## Mytilus galloprovincialis Saposin (MGAL_10B011361)

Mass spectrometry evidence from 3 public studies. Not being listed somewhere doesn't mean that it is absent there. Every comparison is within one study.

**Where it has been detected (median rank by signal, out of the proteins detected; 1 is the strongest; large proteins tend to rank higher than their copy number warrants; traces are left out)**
- oocytes | no. 90 of 2700 (1 study)
- hemocytes | no. 400 of 1100 (1 study)
- gill | no. 890 of 3600 (1 study)